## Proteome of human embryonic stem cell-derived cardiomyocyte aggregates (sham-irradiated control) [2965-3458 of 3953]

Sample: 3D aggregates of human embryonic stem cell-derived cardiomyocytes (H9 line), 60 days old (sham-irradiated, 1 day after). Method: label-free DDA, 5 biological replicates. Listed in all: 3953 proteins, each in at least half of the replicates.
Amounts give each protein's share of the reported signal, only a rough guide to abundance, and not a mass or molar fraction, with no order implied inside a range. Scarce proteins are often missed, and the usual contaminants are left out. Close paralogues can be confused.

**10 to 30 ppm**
symbol,name
ABCC1,Multidrug resistance-associated protein 1
AIDA,"Axin interactor, dorsalization-associated protein"
APOL2,Apolipoprotein L2
ARFGAP3,ADP-ribosylation factor GTPase-activating protein 3
ARFGEF2,Brefeldin A-inhibited guanine nucleotide-exchange protein 2
ARK2N,Protein ARK2N
ATG4B,Cysteine protease ATG4B
ATP5PF,"ATP synthase peripheral stalk subunit F6, mitochondrial"
AVIL,Advillin
BABAM1,BRISC and BRCA1-A complex member 1
BPGM,Bisphosphoglycerate mutase
BRIX1,Ribosome biogenesis protein BRX1 homolog
CAB39L,Calcium-binding protein 39-like
CARS2,"Probable cysteine--tRNA ligase, mitochondrial"
CASP6,Caspase-6
CCDC124,Coiled-coil domain-containing protein 124
CDK11A,Cyclin-dependent kinase 11A
CDS2,Phosphatidate cytidylyltransferase 2
CHAMP1,Chromosome alignment-maintaining phosphoprotein 1
CIAO2B,Cytosolic iron-sulfur assembly component 2B
CLCC1,Chloride channel CLIC-like protein 1
COA3,"Cytochrome c oxidase assembly factor 3 homolog, mitochondrial"
COMMD10,COMM domain-containing protein 10
COQ6,"Ubiquinone biosynthesis monooxygenase COQ6, mitochondrial"
CPPED1,Serine/threonine-protein phosphatase CPPED1
CPQ,Carboxypeptidase Q
CSNK2A2,Casein kinase II subunit alpha'
CUX1,Homeobox protein cut-like 1
CYBRD1,Plasma membrane ascorbate-dependent reductase CYBRD1
DHX38,Pre-mRNA-splicing factor ATP-dependent RNA helicase PRP16
DNM1,Dynamin-1
DNM3,Dynamin-3
DPM3,Dolichol-phosphate mannosyltransferase subunit 3
DYSF,Dysferlin
EGFR,Epidermal growth factor receptor
ENG,Endoglin
ENSA,Alpha-endosulfine
FAF1,FAS-associated factor 1
FN3KRP,Ketosamine-3-kinase
GABPA,GA-binding protein alpha chain
GEMIN5,Gem-associated protein 5
GLMN,Glomulin
GLRX,Glutaredoxin-1
GLUL,Glutamine synthetase
GNPAT,Dihydroxyacetone phosphate acyltransferase
GOLGA3,Golgin subfamily A member 3
GRPEL1,"GrpE protein homolog 1, mitochondrial"
GTF3C1,General transcription factor 3C polypeptide 1
GTF3C5,General transcription factor 3C polypeptide 5
GTPBP4,GTP-binding protein 4
HIP1,Huntingtin-interacting protein 1
HSPA14,Heat shock 70 kDa protein 14
IRF2BP1,Interferon regulatory factor 2-binding protein 1
ISG15,Ubiquitin-like protein ISG15
KIF2A,Kinesin-like protein KIF2A
KPNA1,Importin subunit alpha-5
LACTB2,Endoribonuclease LACTB2
LMF2,Lipase maturation factor 2
LMOD1,Leiomodin-1
LPCAT1,Lysophosphatidylcholine acyltransferase 1
LRATD2,Protein LRATD2
LSM14B,Protein LSM14 homolog B
LSM8,U6 snRNA-associated Sm-like protein LSm8
LTBP2,Latent-transforming growth factor beta-binding protein 2
MGST1,Microsomal glutathione S-transferase 1
MIEN1,Migration and invasion enhancer 1
MMAB,Corrinoid adenosyltransferase MMAB
MRPL12,Large ribosomal subunit protein bL12m
MRPL2,Large ribosomal subunit protein uL2m
MRPL45,Large ribosomal subunit protein mL45
MRPL46,Large ribosomal subunit protein mL46
MRPL47,Large ribosomal subunit protein uL29m
MRPS11,Small ribosomal subunit protein uS11m
MRPS6,Small ribosomal subunit protein bS6m
MT-CO3,Cytochrome c oxidase subunit 3
MT-CYB,Cytochrome b
MTRES1,Mitochondrial transcription rescue factor 1
MTX1,Metaxin-1
NFU1,"NFU1 iron-sulfur cluster scaffold homolog, mitochondrial"
NFYC,Nuclear transcription factor Y subunit gamma
NGLY1,Peptide-N(4)-(N-acetyl-beta-glucosaminyl)asparagine amidase
NMNAT1,Nicotinamide/nicotinic acid mononucleotide adenylyltransferase 1
NPNT,Nephronectin
OGFR,Opioid growth factor receptor
OSBPL9,Oxysterol-binding protein-related protein 9
PALS1,Protein PALS1
PALS2,Protein PALS2
PARD6B,Partitioning defective 6 homolog beta
PBX3,Pre-B-cell leukemia transcription factor 3
PDP1,"[Pyruvate dehydrogenase [acetyl-transferring]]-phosphatase 1, mitochondrial"
PFDN1,Prefoldin subunit 1
PHYHD1,Phytanoyl-CoA dioxygenase domain-containing protein 1
PIP4P1,"Type 1 phosphatidylinositol 4,5-bisphosphate 4-phosphatase"
PKN2,Serine/threonine-protein kinase N2
PNKD,Probable thioesterase PNKD
PNPT1,"Polyribonucleotide nucleotidyltransferase 1, mitochondrial"
POLR2C,DNA-directed RNA polymerase II subunit RPB3
POLR2E,"DNA-directed RNA polymerases I, II, and III subunit RPABC1"
PPIG,Peptidyl-prolyl cis-trans isomerase G
PPP2CB,Serine/threonine-protein phosphatase 2A catalytic subunit beta isoform
PTP4A2,Protein tyrosine phosphatase type IVA 2
PTPRS,Receptor-type tyrosine-protein phosphatase S
PYM1,Partner of Y14 and mago
Q6ZSR9,Uncharacterized protein FLJ45252
QRICH1,Transcriptional regulator QRICH1
QSOX1,Sulfhydryl oxidase 1
RAB2B,Ras-related protein Rab-2B
RAB33B,Ras-related protein Rab-33B
RABGGTB,Geranylgeranyl transferase type-2 subunit beta
RBM24,RNA-binding protein 24
RBMXL1,"RNA binding motif protein, X-linked-like-1"
REXO2,"Oligoribonuclease, mitochondrial"
RPA3,Replication protein A 14 kDa subunit
SGSH,N-sulphoglucosamine sulphohydrolase
SHMT1,"Serine hydroxymethyltransferase, cytosolic"
SIGMAR1,Sigma non-opioid intracellular receptor 1
SIRT3,"NAD-dependent protein deacetylase sirtuin-3, mitochondrial"
SLC12A7,Solute carrier family 12 member 7
SLC7A5,Large neutral amino acids transporter small subunit 1
SMARCA5,SWI/SNF-related matrix-associated actin-dependent regulator of chromatin subfamily A member 5
SPART,Spartin
SPATA20,Spermatogenesis-associated protein 20
SPTBN2,"Spectrin beta chain, non-erythrocytic 2"
STRN4,Striatin-4
SUSD2,Sushi domain-containing protein 2
TBC1D15,TBC1 domain family member 15
TCEA3,Transcription elongation factor A protein 3
TEX10,Testis-expressed protein 10
TM7SF2,Delta(14)-sterol reductase TM7SF2
TMCO1,Calcium load-activated calcium channel
TMEM30A,Cell cycle control protein 50A
TMX2,Thioredoxin-related transmembrane protein 2
TPRKB,EKC/KEOPS complex subunit TPRKB
TUBGCP2,Gamma-tubulin complex component 2
TUBGCP3,Gamma-tubulin complex component 3
USE1,Vesicle transport protein USE1
VLDLR,Very low-density lipoprotein receptor
VPS33B,Vacuolar protein sorting-associated protein 33B
WLS,Protein wntless homolog
XPNPEP3,Xaa-Pro aminopeptidase 3
XPO4,Exportin-4
YTHDF3,YTH domain-containing family protein 3
ZMPSTE24,CAAX prenyl protease 1 homolog
ZMYM3,Zinc finger MYM-type protein 3
ZNF326,DBIRD complex subunit ZNF326
ZNF638,Zinc finger protein 638

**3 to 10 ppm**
gene name,protein
AAR2,Protein AAR2 homolog
ABCA8,ABC-type organic anion transporter ABCA8
ABCF2,ATP-binding cassette sub-family F member 2
ABHD12,Lysophosphatidylserine lipase ABHD12
ABHD16A,Phosphatidylserine lipase ABHD16A
ABRAXAS2,BRISC complex subunit Abraxas 2
ACACA,Acetyl-CoA carboxylase 1
ACYP1,Acylphosphatase-1
AGFG1,Arf-GAP domain and FG repeat-containing protein 1
ANKRD13A,Ankyrin repeat domain-containing protein 13A
ANKRD17,Ankyrin repeat domain-containing protein 17
ANKRD63,Ankyrin repeat domain-containing protein 63
ANTXR1,Anthrax toxin receptor 1
AP1S2,AP-1 complex subunit sigma-2
APIP,Methylthioribulose-1-phosphate dehydratase
APLP2,Amyloid beta precursor like protein 2
ARG1,Arginase-1
ARHGDIB,Rho GDP-dissociation inhibitor 2
ARID1B,AT-rich interactive domain-containing protein 1B
ARPIN,Arpin
ATG5,Autophagy protein 5
ATM,Serine-protein kinase ATM
ATP6V0A1,V-type proton ATPase 116 kDa subunit a 1
ATP6V1H,V-type proton ATPase subunit H
ATPAF1,ATP synthase mitochondrial F1 complex assembly factor 1
ATPAF2,ATP synthase mitochondrial F1 complex assembly factor 2
B3GLCT,"Beta-1,3-glucosyltransferase"
BCAS2,Pre-mRNA-splicing factor SPF27
BCKDK,Branched-chain alpha-ketoacid dehydrogenase kinase
BCL7C,B-cell CLL/lymphoma 7 protein family member C
BCR,Breakpoint cluster region protein
BICD2,Protein bicaudal D homolog 2
BID,BH3-interacting domain death agonist
BRI3BP,BRI3-binding protein
C1R,Complement C1r subcomponent
CAMK1,Calcium/calmodulin-dependent protein kinase type 1
CAMK2A,Calcium/calmodulin-dependent protein kinase type II subunit alpha
CAPS,Calcyphosin
CBFB,Core-binding factor subunit beta
CCDC22,Coiled-coil domain-containing protein 22
CD2AP,CD2-associated protein
CD34,Hematopoietic progenitor cell antigen CD34
CDK18,Cyclin-dependent kinase 18
CDK5,Cyclin-dependent kinase 5
CDK9,Cyclin-dependent kinase 9
CDKN2AIP,CDKN2A-interacting protein
CETN2,Centrin-2
CGNL1,Cingulin-like protein 1
CHCHD2P9,"Putative coiled-coil-helix-coiled-coil-helix domain-containing protein CHCHD2P9, mitochondrial"
CHDH,"Choline dehydrogenase, mitochondrial"
CHKB,Choline/ethanolamine kinase
CHP1,Calcineurin B homologous protein 1
CLASP2,CLIP-associating protein 2
CLDN6,Claudin-6
CLYBL,"Citramalyl-CoA lyase, mitochondrial"
CNOT3,CCR4-NOT transcription complex subunit 3
CNRIP1,CB1 cannabinoid receptor-interacting protein 1
CNTFR,Ciliary neurotrophic factor receptor subunit alpha
COG3,Conserved oligomeric Golgi complex subunit 3
COL4A6,Collagen alpha-6(IV) chain
COMMD2,COMM domain-containing protein 2
COMMD3,COMM domain-containing protein 3
COMMD4,COMM domain-containing protein 4
COQ5,"2-methoxy-6-polyprenyl-1,4-benzoquinol methylase, mitochondrial"
COX20,"Cytochrome c oxidase assembly protein COX20, mitochondrial"
CPE,Carboxypeptidase E
CPSF3,Cleavage and polyadenylation specificity factor subunit 3
CSTF2,Cleavage stimulation factor subunit 2
CTHRC1,Collagen triple helix repeat-containing protein 1
CUTC,Copper homeostasis protein cutC homolog
CWC15,Spliceosome-associated protein CWC15 homolog
CYTH2,Cytohesin-2
D2HGDH,"D-2-hydroxyglutarate dehydrogenase, mitochondrial"
DAB2,Disabled homolog 2
DBI,Acyl-CoA-binding protein
DCAF11,DDB1- and CUL4-associated factor 11
DDHD2,Triacylglycerol hydrolase DDHD2
DDX27,Probable ATP-dependent RNA helicase DDX27
DLGAP4,Disks large-associated protein 4
DNAJC5,DnaJ homolog subfamily C member 5
DNAJC7,DnaJ homolog subfamily C member 7
DOCK6,Dedicator of cytokinesis protein 6
DPCD,Protein DPCD
DPF2,Zinc finger protein ubi-d4
DPH5,Diphthine methyl ester synthase
DPP8,Dipeptidyl peptidase 8
DPP9,Dipeptidyl peptidase 9
DPY19L1,Protein C-mannosyl-transferase DPY19L1
DPYSL4,Dihydropyrimidinase-related protein 4
EARS2,"Nondiscriminating glutamyl-tRNA synthetase EARS2, mitochondrial"
EBNA1BP2,Probable rRNA-processing protein EBP2
EFNB3,Ephrin-B3
EIPR1,EARP and GARP complex-interacting protein 1
ELMO2,Engulfment and cell motility protein 2
EMC7,Endoplasmic reticulum membrane protein complex subunit 7
EPHA2,Ephrin type-A receptor 2
EPHB3,Ephrin type-B receptor 3
EPN2,Epsin-2
EXD2,Exonuclease 3'-5' domain-containing protein 2
FADS2,Acyl-CoA 6-desaturase
FCGRT,IgG receptor FcRn large subunit p51
FDXR,"NADPH:adrenodoxin oxidoreductase, mitochondrial"
FHIP2A,FHF complex subunit HOOK interacting protein 2A
FIBP,Acidic fibroblast growth factor intracellular-binding protein
FNBP1L,Formin-binding protein 1-like
FNDC3B,Fibronectin type III domain-containing protein 3B
FXYD6,FXYD domain-containing ion transport regulator 6
GAB1,GRB2-associated-binding protein 1
GATA4,Transcription factor GATA-4
GCSH,"Glycine cleavage system H protein, mitochondrial"
GGA1,ADP-ribosylation factor-binding protein GGA1
GIGYF2,GRB10-interacting GYF protein 2
GIPC1,PDZ domain-containing protein GIPC1
GLTP,Glycolipid transfer protein
GNA13,Guanine nucleotide-binding protein subunit alpha-13
GNG7,Guanine nucleotide-binding protein G(I)/G(S)/G(O) subunit gamma-7
GOLM1,Golgi membrane protein 1
GOSR1,Golgi SNAP receptor complex member 1
GOSR2,Golgi SNAP receptor complex member 2
GPR89B,Golgi pH regulator B
GSPT2,Eukaryotic peptide chain release factor GTP-binding subunit ERF3B
GSTA4,Glutathione S-transferase A4
GTF3C4,General transcription factor 3C polypeptide 4
GUSB,Beta-glucuronidase
HACD1,Very-long-chain (3R)-3-hydroxyacyl-CoA dehydratase 1
HACD2,Very-long-chain (3R)-3-hydroxyacyl-CoA dehydratase 2
HOOK3,Protein Hook homolog 3
HPF1,Histone PARylation factor 1
HS1BP3,HCLS1-binding protein 3
HYI,Putative hydroxypyruvate isomerase
HYPK,Huntingtin-interacting protein K
IAH1,Isoamyl acetate-hydrolyzing esterase 1 homolog
IFT27,Intraflagellar transport protein 27 homolog
IGF2,Insulin-like growth factor 2
INTS5,Integrator complex subunit 5
IQGAP2,Ras GTPase-activating-like protein IQGAP2
ITGA1,Integrin alpha-1
ITGA6,Integrin alpha-6
KBTBD11,Kelch repeat and BTB domain-containing protein 11
KDM3B,Lysine-specific demethylase 3B
KGD4,Alpha-ketoglutarate dehydrogenase component 4
KIRREL1,Kin of IRRE-like protein 1
LCLAT1,Lysocardiolipin acyltransferase 1
LGALS8,Galectin-8
LGMN,Legumain
LOXL2,Lysyl oxidase homolog 2
LTBP1,Latent-transforming growth factor beta-binding protein 1
LY6H,Lymphocyte antigen 6H
LYAR,Cell growth-regulating nucleolar protein
MAGEA4,Melanoma-associated antigen 4
MAN2B1,Lysosomal alpha-mannosidase
MAN2B2,Epididymis-specific alpha-mannosidase
MANBA,Beta-mannosidase
MAP2K3,Dual specificity mitogen-activated protein kinase kinase 3
MAP4K4,Mitogen-activated protein kinase kinase kinase kinase 4
MAP7D1,MAP7 domain-containing protein 1
MAPKAPK2,MAP kinase-activated protein kinase 2
MAPKAPK3,MAP kinase-activated protein kinase 3
MATN1,Matrilin-1
ME3,"NADP-dependent malic enzyme, mitochondrial"
MECR,"Enoyl-[acyl-carrier-protein] reductase, mitochondrial"
MEIS2,Homeobox protein Meis2
MFAP4,Microfibril-associated glycoprotein 4
MGP,Matrix Gla protein
MICAL3,[F-actin]-monooxygenase MICAL3
MINPP1,Multiple inositol polyphosphate phosphatase 1
MLLT1,Protein ENL
MMP2,72 kDa type IV collagenase
MON2,Protein MON2 homolog
MORF4L1,Mortality factor 4-like protein 1
MPC1,Mitochondrial pyruvate carrier 1
MPRIP,Myosin phosphatase Rho-interacting protein
MRPL13,Large ribosomal subunit protein uL13m
MRPL14,Large ribosomal subunit protein uL14m
MRPL15,Large ribosomal subunit protein uL15m
MRPL17,Large ribosomal subunit protein bL17m
MRPL3,Large ribosomal subunit protein uL3m
MRPL39,Large ribosomal subunit protein mL39
MRPL41,Large ribosomal subunit protein mL41
MRPL58,Large ribosomal subunit protein mL62
MRPS10,Small ribosomal subunit protein uS10m
MRPS18B,Small ribosomal subunit protein mS40
MRPS2,Small ribosomal subunit protein uS2m
MRPS26,Small ribosomal subunit protein mS26
MRPS28,Small ribosomal subunit protein bS1m
MRPS35,Small ribosomal subunit protein mS35
MSMO1,Methylsterol monooxygenase 1
MYH2,Myosin-2
MYH8,Myosin-8
NACC1,Nucleus accumbens-associated protein 1
NCK1,SH2/SH3 adapter protein NCK1
NCK2,Cytoplasmic protein NCK2
NCOA5,Nuclear receptor coactivator 5
NDUFA7,NADH dehydrogenase [ubiquinone] 1 alpha subcomplex subunit 7
NDUFAF7,"Protein arginine methyltransferase NDUFAF7, mitochondrial"
NECAP1,Adaptin ear-binding coat-associated protein 1
NEDD4,E3 ubiquitin-protein ligase NEDD4
NELFA,Negative elongation factor A
NENF,Neudesin
NFIX,Nuclear factor 1 X-type
NGFR,Tumor necrosis factor receptor superfamily member 16
NIBAN1,Protein Niban 1
NIFK,MKI67 FHA domain-interacting nucleolar phosphoprotein
NISCH,Nischarin
NKX2-5,Homeobox protein Nkx-2.5
NOL9,Polynucleotide 5'-hydroxyl-kinase NOL9
NOLC1,Nucleolar and coiled-body phosphoprotein 1
NR2F2,COUP transcription factor 2
NT5DC1,5'-nucleotidase domain-containing protein 1
NUDCD2,NudC domain-containing protein 2
NUP62,Nuclear pore glycoprotein p62
NUP88,Nuclear pore complex protein Nup88
OARD1,ADP-ribose glycohydrolase OARD1
PAPOLA,Poly(A) polymerase alpha
PARS2,"Probable proline--tRNA ligase, mitochondrial"
PBK,Lymphokine-activated killer T-cell-originated protein kinase
PBRM1,Protein polybromo-1
PDZD11,PDZ domain-containing protein 11
PEF1,Peflin
PIGR,Polymeric immunoglobulin receptor
PIR,Pirin
PLRG1,Pleiotropic regulator 1
PLTP,Phospholipid transfer protein
PLXDC2,Plexin domain-containing protein 2
PLXNA1,Plexin-A1
POF1B,Protein POF1B
POGLUT1,Protein O-glucosyltransferase 1
POLB,DNA polymerase beta
POLR1C,DNA-directed RNA polymerases I and III subunit RPAC1
POLR2A,DNA-directed RNA polymerase II subunit RPB1
PPOX,Protoporphyrinogen oxidase
PPP1R18,Phostensin
PPP2R5C,Serine/threonine-protein phosphatase 2A 56 kDa regulatory subunit gamma isoform
PPP3CB,Serine/threonine-protein phosphatase 2B catalytic subunit beta isoform
PPP6R1,Serine/threonine-protein phosphatase 6 regulatory subunit 1
PRKAR1B,cAMP-dependent protein kinase type I-beta regulatory subunit
PRKD1,Serine/threonine-protein kinase D1
PRND,Prion-like protein doppel
PRNP,Major prion protein
PRP4K,Serine/threonine-protein kinase PRP4 homolog
PRPF39,Pre-mRNA-processing factor 39
PRSS23,Serine protease 23
PRXL2B,Prostamide/prostaglandin F synthase
PTRH2,"Peptidyl-tRNA hydrolase 2, mitochondrial"
PUM1,Pumilio homolog 1
PWP1,Periodic tryptophan protein 1 homolog
PYCR2,Pyrroline-5-carboxylate reductase 2
RAB6B,Ras-related protein Rab-6B
RABEP1,Rab GTPase-binding effector protein 1
RAC2,Ras-related C3 botulinum toxin substrate 2
RASA1,Ras GTPase-activating protein 1
RBM17,Splicing factor 45
RBPMS,RNA-binding protein with multiple splicing
RHOB,Rho-related GTP-binding protein RhoB
RNF20,E3 ubiquitin-protein ligase BRE1A
RNF31,E3 ubiquitin-protein ligase RNF31
RPAP3,RNA polymerase II-associated protein 3
RPE,Ribulose-phosphate 3-epimerase
RPP30,Ribonuclease P protein subunit p30
RPTOR,Regulatory-associated protein of mTOR
RSF1,Remodeling and spacing factor 1
RUSF1,RUS family member 1
SBF1,Myotubularin-related protein 5
SBSPON,Somatomedin-B and thrombospondin type-1 domain-containing protein
SCLY,Selenocysteine lyase
SEC16A,Protein transport protein Sec16A
SEC24A,Protein transport protein Sec24A
SEL1L,Protein sel-1 homolog 1
SEMA4B,Semaphorin-4B
SFRP5,Secreted frizzled-related protein 5
SH3BGRL3,SH3 domain-binding glutamic acid-rich-like protein 3
SH3KBP1,SH3 domain-containing kinase-binding protein 1
SLC12A6,Solute carrier family 12 member 6
SLC16A7,Monocarboxylate transporter 2
SLC20A2,Sodium-dependent phosphate transporter 2
SLC27A3,Long-chain fatty acid transport protein 3
SLC30A7,Zinc transporter 7
SLC35F6,Solute carrier family 35 member F6
SLFN5,Schlafen family member 5
SMAD4,Mothers against decapentaplegic homolog 4
SMARCA2,SWI/SNF-related matrix-associated actin-dependent regulator of chromatin subfamily A member 2
SMC2,Structural maintenance of chromosomes protein 2
SMC4,Structural maintenance of chromosomes protein 4
SMG8,Nonsense-mediated mRNA decay factor SMG8
SNAP23,Synaptosomal-associated protein 23
SNCA,Alpha-synuclein
SNRPC,U1 small nuclear ribonucleoprotein C
SPG7,Mitochondrial inner membrane m-AAA protease component paraplegin
SPNS1,Protein spinster homolog 1
SQOR,"Sulfide:quinone oxidoreductase, mitochondrial"
SRP19,Signal recognition particle 19 kDa protein
SSU72,RNA polymerase II subunit A C-terminal domain phosphatase SSU72
STK3,Serine/threonine-protein kinase 3
STX1B,Syntaxin-1B
STX5,Syntaxin-5
SULF1,Extracellular sulfatase Sulf-1
SUPT6H,Transcription elongation factor SPT6
SYNE1,Nesprin-1
SYNPO2,Synaptopodin-2
TANC1,Protein TANC1
TBCC,Tubulin-specific chaperone C
TBRG4,FAST kinase domain-containing protein 4
TGOLN2,Trans-Golgi network integral membrane protein 2
THEM6,Protein THEM6
THSD4,Thrombospondin type-1 domain-containing protein 4
TIGAR,"Fructose-2,6-bisphosphatase TIGAR"
TIMM21,Mitochondrial import inner membrane translocase subunit Tim21
TIMM22,Mitochondrial import inner membrane translocase subunit Tim22
TMEM14C,Transmembrane protein 14C
TMEM165,Putative divalent cation/proton antiporter TMEM165
TMEM192,Transmembrane protein 192
TMEM201,Transmembrane protein 201
TMEM230,Transmembrane protein 230
TMEM263,Transmembrane protein 263
TMEM70,"Transmembrane protein 70, mitochondrial"
TNC,Tenascin
TNRC6C,Trinucleotide repeat-containing gene 6C protein
TNS3,Tensin-3
TRIM47,E3 ubiquitin-protein ligase TRIM47
TSC2,Tuberin
TSPAN18,Tetraspanin-18
TSPAN6,Tetraspanin-6
TTC28,Tetratricopeptide repeat protein 28
TUBB4A,Tubulin beta-4A chain
TXLNA,Alpha-taxilin
TXNL4A,Thioredoxin-like protein 4A
UBE2R2,Ubiquitin-conjugating enzyme E2 R2
UBE4B,Ubiquitin conjugation factor E4 B
UBL4A,Ubiquitin-like protein 4A
UGGT2,UDP-glucose:glycoprotein glucosyltransferase 2
VAMP2,Vesicle-associated membrane protein 2
VIPAS39,Spermatogenesis-defective protein 39 homolog
VPS16,Vacuolar protein sorting-associated protein 16 homolog
VPS26C,Vacuolar protein sorting-associated protein 26C
VPS37A,Vacuolar protein sorting-associated protein 37A
VPS37B,Vacuolar protein sorting-associated protein 37B
VPS51,Vacuolar protein sorting-associated protein 51 homolog
VPS52,Vacuolar protein sorting-associated protein 52 homolog
VPS53,Vacuolar protein sorting-associated protein 53 homolog
WASHC4,WASH complex subunit 4
WDR26,WD repeat-containing protein 26
WDR48,WD repeat-containing protein 48
WRNIP1,ATPase WRNIP1
YIF1A,Protein YIF1A
YIPF6,Protein YIPF6
YME1L1,ATP-dependent zinc metalloprotease YME1L1
ZNF185,Zinc finger protein 185
ZNF512B,Zinc finger protein 512B